## DMD, Uncharacterized protein in Bos taurus

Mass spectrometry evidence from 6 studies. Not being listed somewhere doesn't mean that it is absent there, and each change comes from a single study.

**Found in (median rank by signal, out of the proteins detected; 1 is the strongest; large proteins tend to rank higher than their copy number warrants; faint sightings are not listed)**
• skeletal muscle: rank 400 of 940 (1 study)
• longissimus thoracis muscle: rank 340 of 600 (1 study)
• arcuate nucleus: rank 1200 of 4300 (1 study)

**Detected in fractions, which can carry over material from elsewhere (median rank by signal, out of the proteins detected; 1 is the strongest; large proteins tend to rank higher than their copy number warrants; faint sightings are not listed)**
• heart, mitochondria: rank 400 of 3500 (1 study)

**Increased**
• conventional differentiation medium vs undifferentiated myoblasts in myoblast medium, in primary bovine myoblast lines derived from skeletal muscle and expanded in culture: 2.3× (n=2)

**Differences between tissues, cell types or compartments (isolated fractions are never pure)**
• ovarian cortex vs ovarian medulla, in Bos taurus decellularized extracellular matrix: 1.5× higher (n=10)